## Tmed10, Transmembrane emp24 domain-containing protein 10, Mus musculus (entries 1 to 260 of 521)

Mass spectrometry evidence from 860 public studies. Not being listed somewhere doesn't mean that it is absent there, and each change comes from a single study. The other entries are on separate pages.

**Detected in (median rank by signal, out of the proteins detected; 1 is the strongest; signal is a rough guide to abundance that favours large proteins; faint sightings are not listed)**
- intestinal crypt (Paneth cell-enriched)  #34 of 1000 (1 study)
- MIN6 cells  #100 of 5600 (2 studies, 65 to 140)
- lacrimal gland  #54 of 1500 (1 study)
- cerebral microvessels  #73 of 2300 (1 study)
- mini-oocytes  #130 of 6000 (1 study)
- liver-recruited macrophages  #130 of 4600 (1 study)
- GT1-7 cells  #120 of 3700 (1 study)
- splenic red pulp macrophages  #180 of 6400 (1 study)
- calvarial osteoblasts  #180 of 4800 (1 study)
- spinal cord macrophages  #250 of 8400 (1 study)
- Paneth cells (Mus musculus with Salmonella enterica)  #190 of 4600 (1 study)
- oocytes and preimplantation embryos  #150 of 2600 (1 study)
- pancreas  #210 of 4800 (4 studies, 110 to 280)
- cultured microglia  #250 of 7000 (1 study)
- hematopoietic progenitor cells  #250 of 6600 (1 study)
- cortical cultures (Mus musculus with Human alphaherpesvirus 1)  #200 of 4100 (1 study)
- pancreatic islets  #240 of 5500 (7 studies, 42 to 310)
- superior mesenteric artery  #160 of 2400 (1 study)
- Paneth cells  #230 of 4600 (1 study)
- Y1 cells  #200 of 3400 (1 study)
- prostate  #190 of 3100 (2 studies, 120 to 270)
- intestinal epithelial cells  #310 of 7300 (1 study)
- pericytes  #270 of 5000 (1 study)
- bone marrow-derived dendritic cells  #210 of 2900 (2 studies, 190 to 220)
- cortical cultures  #250 of 4200 (1 study)
- lung fibroblasts  #330 of 7100 (1 study)
- sublingual gland  #250 of 3900 (1 study)
- cortical GFP-negative cells  #250 of 3900 (2 studies, 150 to 350)
- bone marrow-derived dendritic cells (Mus musculus with Murine coronavirus)  #210 of 2600 (1 study)
- dorsal root ganglion  #380 of 7900 (3 studies, 310 to 860)
- microglia  #330 of 5600 (10 studies, middle half 280 to 660)
- alveolar macrophages  #290 of 4000 (1 study)
- γδT17 cells  #360 of 6100 (1 study)
- cancer-associated fibroblasts  #350 of 5500 (1 study)
- late 1-cell embryo  #340 of 5200 (2 studies, 220 to 460)
- peritoneal macrophages  #390 of 6800 (1 study)
- primary neurons  #460 of 9200 (1 study)
- spermatocytes  #410 of 7000 (1 study)
- tenocytes  #380 of 6200 (1 study)
- late 2-cell embryo  #350 of 5200 (2 studies, 240 to 460)
- brain endothelial cells  #300 of 3700 (6 studies, 200 to 420)
- fetal liver HSPCs  #300 of 3800 (1 study)
- pulmonary artery smooth muscle cells  #240 of 2200 (1 study)
- preosteoclasts  #380 of 5600 (1 study)
- natural killer cells  #360 of 4600 (2 studies, 310 to 410)
- Hoxb8-derived neutrophils  #340 of 3900 (1 study)
- hematopoietic stem cells  #380 of 5100 (2 studies, 260 to 510)
- lymph node fibroblastic reticular cells  #290 of 2800 (1 study)
- round spermatids  #430 of 6100 (2 studies, 420 to 440)
- pancreatic cancer cells  #470 of 7100 (1 study)
- C2C12 myotubes  #340 of 3700 (4 studies, 180 to 750)
- colon epithelium (Mus musculus with Citrobacter rodentium)  #450 of 6300 (1 study)
- submandibular gland  #350 of 3900 (1 study)
- colon epithelial cells  #400 of 4700 (5 studies, 160 to 1300)
- granulosa cells  #330 of 3200 (1 study)
- MII oocytes  #360 of 3800 (4 studies, 260 to 470)
- ovary  #480 of 6900 (2 studies, 440 to 520)
- small cell lung cancer cells  #440 of 5700 (1 study)
- J774A.1 cells  #460 of 5900 (1 study)
- monocytic MDSCs  #260 of 1900 (1 study)
- KP-1 cells  #370 of 3600 (1 study)
- gonadal white adipocytes  #540 of 7600 (1 study)
- paw skin  #530 of 6900 (2 studies, 460 to 600)
- sperm  #420 of 4200 (3 studies, 340 to 530)
- EpH4 cells  #270 of 1800 (1 study)
- gastric epithelial cells  #430 of 4400 (1 study)
- podocytes  #480 of 5500 (2 studies, 370 to 580)
- cardiac outflow tract  #520 of 6200 (1 study)
- intestinal villus  #210 of 1000 (1 study)
- Neuro-2a cells  #480 of 5200 (4 studies, 360 to 1000)
- Hoxb8-derived macrophages  #480 of 5100 (2 studies, 220 to 740)
- small intestine epithelium  #440 of 4200 (2 studies, 360 to 510)
- Th2 cells  #570 of 7200 (2 studies, 400 to 730)
- cornea  #220 of 1100 (1 study)
- astrocytes  #560 of 6800 (2 studies, 410 to 700)
- primary myoblasts  #490 of 5000 (2 studies, 440 to 530)
- IMG microglial cells  #600 of 7700 (2 studies, 560 to 640)
- Purkinje cells  #350 of 2600 (1 study)
- Hepa 1-6 cells  #540 of 6100 (2 studies, 380 to 700)
- small intestine  #500 of 5200 (3 studies, 310 to 1300)
- BV-2 cells  #540 of 6000 (5 studies, 400 to 790)
- pancreatic epithelial cells  #520 of 5400 (1 study)
- osteoclasts  #420 of 3400 (1 study)
- cecal submucosal edema  #320 of 2100 (1 study)
- metaphase II oocytes  #290 of 1600 (1 study)
- activated T cells  #340 of 2300 (1 study)
- stomach  #640 of 7700 (3 studies, 540 to 670)
- marginal zone B cells  #510 of 4900 (1 study)
- splenic marginal zone B cells  #510 of 4900 (1 study)
- blood myeloid cells  #580 of 6000 (1 study)
- bone marrow-derived macrophages  #460 of 3600 (13 studies, middle half 420 to 650)
- skeletal muscle endothelial cells  #220 of 810 (1 study)
- bone marrow-derived macrophages (Mus musculus with Mycobacterium avium)  #360 of 2100 (1 study)
- hepatocytes  #480 of 3900 (5 studies, 330 to 2000)
- Hoxb8 progenitor cells  #530 of 4800 (1 study)
- LM3 cells  #590 of 5800 (1 study)
- colon enterocytes  #300 of 1500 (1 study)
- bone marrow monocytes  #500 of 4100 (1 study)
- back skin dermis  #340 of 1900 (1 study)
- colon absorptive progenitor cells  #320 of 1600 (1 study)
- bone marrow inflammatory monocytes  #660 of 6700 (1 study)
- lineage-negative bone marrow cells  #510 of 4000 (1 study)
- colon  #470 of 3300 (12 studies, middle half 430 to 560)
- KPK cells  #500 of 3700 (1 study)
- hippocampal neurons  #700 of 7300 (2 studies, 340 to 1100)
- bone marrow neutrophils  #500 of 3700 (4 studies, 190 to 560)
- colon secretory progenitor cells  #280 of 1100 (1 study)
- thymus  #730 of 7800 (3 studies, 580 to 1100)
- proximal colon  #650 of 5900 (1 study)
- aorta  #440 of 2800 (6 studies, 120 to 610)
- adipose tissue  #680 of 6500 (1 study)
- large intestine  #730 of 7300 (1 study)
- cortical thymic epithelial cells  #460 of 2900 (1 study)
- lung endothelial cells  #260 of 900 (1 study)
- embryonic fibroblasts  #600 of 4800 (26 studies, middle half 500 to 960)
- colon crypt stem cells  #340 of 1600 (1 study)
- RAW264.7 cells  #600 of 4900 (5 studies, 510 to 660)
- circle of Willis  #550 of 4000 (1 study)
- right atrium  #640 of 5500 (2 studies, 580 to 700)
- 1-cell embryo  #390 of 2000 (2 studies, 310 to 470)
- MutuDC cells  #700 of 6400 (1 study)
- macrophages  #650 of 5500 (2 studies, 360 to 940)
- full-grown oocytes  #500 of 3200 (2 studies, 190 to 810)
- neural retina  #700 of 6200 (2 studies, 520 to 870)
- bEnd.3 cells  #650 of 5300 (2 studies, 590 to 720)
- forebrain excitatory neurons  #610 of 4700 (1 study)
- Hoxb8-FL cells  #460 of 2600 (1 study)
- mesangial cells  #540 of 3500 (1 study)
- thoracic aorta  #600 of 4400 (2 studies, 570 to 640)
- gonadal white adipose tissue  #300 of 1000 (1 study)
- mast cells  #740 of 6600 (1 study)
- gonadal adipose tissue  #740 of 6400 (1 study)
- cardiac endothelial cells  #420 of 2100 (1 study)
- T-cell blasts  #590 of 4100 (1 study)
- oocytes  #420 of 2000 (7 studies, 180 to 990)
- left atrium  #670 of 5300 (2 studies, 570 to 760)
- ear dermis  #410 of 2000 (1 study)
- 3T3-L1 adipocytes  #500 of 3000 (1 study)
- jejunum  #680 of 5400 (3 studies, 470 to 1400)
- muscle-tendon junction  #540 of 3400 (1 study)
- heart endothelial cells  #270 of 820 (1 study)
- subcutaneous white adipose tissue  #740 of 6100 (3 studies, 730 to 950)
- humerus  #150 of 240 (1 study)
- epididymal white adipose tissue  #660 of 4800 (5 studies, 460 to 800)
- dorsal root ganglion macrophages  #410 of 1900 (1 study)
- cortical astrocytes  #600 of 3900 (2 studies, 400 to 790)
- 2-cell embryo  #410 of 1800 (2 studies, 390 to 440)
- T cells  #690 of 5100 (4 studies, 640 to 710)
- cultured hippocampal neurons  #640 of 4400 (1 study)
- distal colon  #750 of 6000 (1 study)
- peritoneal mast cells  #660 of 4700 (1 study)
- N9 microglia  #770 of 6300 (1 study)
- inhibitory forebrain neurons  #600 of 3800 (1 study)
- AML cells  #730 of 5600 (1 study)
- AML12 cells  #620 of 4100 (3 studies, 540 to 660)
- NIH-3T3 cells  #660 of 4600 (8 studies, middle half 470 to 900)
- skin  #500 of 2600 (4 studies, 290 to 700)
- glomerular endothelial cells  #620 of 4000 (1 study)
- anterior presomitic mesoderm  #860 of 7500 (1 study)
- periodontal ligament  #220 of 500 (1 study)
- CD4+ T cells  #780 of 6100 (9 studies, middle half 620 to 1000)
- morula  #490 of 2400 (4 studies, 430 to 580)
- cytotoxic T cells  #810 of 6600 (5 studies, 750 to 900)
- posterior presomitic mesoderm  #870 of 7400 (1 study)
- mixed forebrain culture  #590 of 3300 (1 study)
- RAW264.7 cells (Mus musculus with Streptococcus suis)  #550 of 2800 (1 study)
- BMA3.1A7 cells  #770 of 5500 (1 study)
- intestinal organoids  #700 of 4600 (3 studies, 500 to 890)
- kidney (Mus musculus with Mouse kidney parvovirus)  #480 of 2100 (1 study)
- somites  #910 of 7500 (1 study)
- peritoneal exudate cells  #720 of 4700 (1 study)
- blood progenitor cells  #960 of 8300 (1 study)
- sciatic nerve  #850 of 6400 (5 studies, 370 to 1100)
- kidney tubules  #830 of 6100 (2 studies)
- germinal vesicle oocytes  #660 of 3800 (2 studies, 380 to 940)
- reprogrammed hepatocytes  #670 of 3800 (1 study)
- 4-cell embryo  #450 of 1700 (4 studies, 360 to 520)
- leukemia stem cells  #840 of 6100 (2 studies, 730 to 950)
- glomeruli  #1100 of 9700 (1 study)
- embryonic cerebral cortex  #850 of 6200 (2 studies, 650 to 1000)
- B cells  #850 of 6000 (3 studies, 800 to 1600)
- kidney glomerulus  #1000 of 8800 (1 study)
- aortic root  #540 of 2400 (1 study)
- 8-cell embryo  #490 of 1900 (4 studies, 380 to 650)
- blastocyst  #720 of 4200 (5 studies, 580 to 890)
- embryo  #830 of 5400 (2 studies, 360 to 1300)
- testis  #810 of 5200 (9 studies, middle half 540 to 910)
- lung  #800 of 5000 (21 studies, middle half 590 to 1200)
- CD8+ T cells  #910 of 6500 (15 studies, middle half 710 to 1000)
- MH22a cells  #900 of 6300 (1 study)
- spleen  #900 of 6300 (12 studies, middle half 650 to 960)
- intestinal crypts  #700 of 3800 (2 studies, 58 to 1300)
- visceral adipose tissue  #910 of 6300 (2 studies, 250 to 1600)
- bone marrow  #770 of 4400 (4 studies, 300 to 870)
- cortico-hippocampal neurons  #710 of 3800 (1 study)
- muscle stem cells  #890 of 5900 (2 studies, 790 to 990)
- pancreatic cancer organoids  #830 of 5100 (1 study)
- liver  #810 of 4800 (88 studies, middle half 640 to 1000)
- colon (Mus musculus with Citrobacter rodentium)  #810 of 4700 (1 study)
- dentate gyrus granule cell layer  #730 of 3700 (1 study)
- blood basophils  #730 of 3700 (1 study)
- intestinal smooth muscle  #370 of 960 (1 study)
- spleen B cells  #920 of 5900 (2 studies, 840 to 1000)
- brainstem  #850 of 5000 (2 studies, 680 to 1000)
- spermatogonia  #930 of 5900 (2 studies, 540 to 1300)
- hepatoma cells  #1100 of 8600 (1 study)
- hippocampal CA pyramidal cell layer  #740 of 3800 (1 study)
- activated splenocytes  #870 of 5000 (1 study)
- pre-B cells  #670 of 3000 (2 studies, 600 to 740)
- tendon  #670 of 3000 (2 studies, 370 to 970)
- kidney  #890 of 5100 (27 studies, middle half 810 to 1100)
- spinal cord neural stem cells  #910 of 5400 (1 study)
- neural stem cells  #750 of 3600 (4 studies, 430 to 990)
- right ventricle  #870 of 4800 (4 studies, 800 to 1200)
- C2C12 cells  #990 of 6100 (2 studies, 350 to 1600)
- skeletal muscle fibers  #540 of 1800 (1 study)
- subcutaneous adipose tissue  #1000 of 6200 (2 studies, 250 to 1700)
- spinal cord stem cell cultures  #890 of 4900 (1 study)
- brown adipose tissue  #790 of 3800 (12 studies, middle half 610 to 1000)
- nucleus pulposus  #830 of 4300 (1 study)
- cecum  #840 of 4200 (1 study)
- immortalized macrophages  #760 of 3400 (2 studies, 610 to 910)
- MEF cells  #930 of 5100 (1 study)
- colonic mucus  #510 of 1500 (1 study)
- back skin  #780 of 3600 (1 study)
- bone marrow pro/pre-B cells  #860 of 4200 (1 study)
- CLU177 cells  #850 of 4100 (1 study)
- neuroblastoma tumor  #1200 of 8200 (2 studies, 660 to 1800)
- muscle satellite cells  #700 of 2700 (1 study)
- cortical neurons (Mus musculus with West Nile virus)  #940 of 4800 (1 study)
- cerebellum  #1000 of 5500 (9 studies, middle half 660 to 1400)
- Ba/F3 cells  #960 of 4900 (3 studies, 880 to 1200)
- heart left ventricle  #890 of 4200 (5 studies, 730 to 1600)
- NCU10K cells  #830 of 3600 (1 study)
- lens  #770 of 3100 (2 studies, 740 to 800)
- mIMCD-3 cells  #990 of 5100 (2 studies, 950 to 1000)
- left ventricle  #960 of 4700 (6 studies, 520 to 1300)
- lung neutrophils  #880 of 4000 (2 studies, 710 to 1100)
- muscle  #830 of 3500 (2 studies, 700 to 960)
- cone photoreceptors  #480 of 1100 (1 study)
- spinal cord  #810 of 3300 (4 studies, 550 to 1400)
- tail tendon  #690 of 2300 (1 study)
- B16 cells  #1100 of 5600 (1 study)
- intestinal dendritic cells  #340 of 580 (1 study)
- cortical neurons  #1000 of 4900 (9 studies, middle half 750 to 1300)
- gastrocnemius muscle  #820 of 3100 (6 studies, 580 to 1400)
- MPC3 cells  #750 of 2500 (1 study)
- skin fibroblasts  #1100 of 5400 (1 study)
- ileum  #600 of 1600 (3 studies, 540 to 760)
- fibroblasts  #1200 of 6400 (2 studies, 770 to 1700)
- forepaw  #910 of 3500 (1 study)
- alveolar type 2 cells  #950 of 3700 (1 study)
- B16-F10 cells  #1300 of 7400 (1 study)
- lung tumor-derived cells  #670 of 1800 (1 study)
- intestine  #1200 of 6000 (4 studies, 740 to 1500)
- Pfa1 cells  #1000 of 4100 (1 study)
- RIL-175 cells  #690 of 1900 (1 study)
- primary hepatocytes  #1100 of 4900 (2 studies, 790 to 1400)
- small mesenteric artery  #530 of 1100 (1 study)
- liver endothelial cells  #1000 of 4100 (1 study)